Title: kguE (Epimerase) in Pseudomonas putida

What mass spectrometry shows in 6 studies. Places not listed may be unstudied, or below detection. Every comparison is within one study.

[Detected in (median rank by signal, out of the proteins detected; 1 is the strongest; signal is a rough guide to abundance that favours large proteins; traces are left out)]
- cultured cells; rank 580 of 2100 (6 studies, 120 to 1400)

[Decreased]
- isoprenol vs no isoprenol [Pseudomonas putida KT2440 strain HGL0638 cultured in M9 glucose medium]: 3-fold (n=3)
- isoprenol vs no isoprenol [Pseudomonas putida KT2440 strain HGL0640 cultured in M9 glucose medium]: 2-fold (n=3)
- CRISPRi PP_0368+PP_0437 vs control strain [Pseudomonas putida KT2440 CRISPRi strains engineered for isoprenol production]: 3-fold (n=3)
- CRISPRi PP_0368+PP_0528+PP_0812 vs control strain [Pseudomonas putida KT2440 CRISPRi strains engineered for isoprenol production]: 2.9-fold (n=3)
- CRISPRi PP_0368+PP_0751+PP_0812+PP_0815 vs control strain [Pseudomonas putida KT2440 CRISPRi strains engineered for isoprenol production]: 2.4-fold (n=3)
- CRISPRi PP_0368+PP_0751+PP_0812 vs control strain [Pseudomonas putida KT2440 CRISPRi strains engineered for isoprenol production]: 2.1-fold (n=3); this study has 17 more such comparisons
- acetate vs glucose as sole carbon source [rhamnolipid-producing Pseudomonas putida JAG1 (KT2440 derivative) cells grown in M9 mineral medium]: 41-fold (n=5)